# Col9a2 – Collagen alpha-2(IX) chain in Mus musculus

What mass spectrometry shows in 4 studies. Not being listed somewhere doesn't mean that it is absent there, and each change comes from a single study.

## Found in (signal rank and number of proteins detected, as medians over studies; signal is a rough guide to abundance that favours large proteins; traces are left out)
forepaw: #1100 of 3500 (1 study)
cochlea: #960 of 1500 (1 study)
ovary: #4600 of 7900 (1 study)

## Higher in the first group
mouse NIH-3T3 fibroblasts | valinomycin vs vehicle | 1.6× (n=3)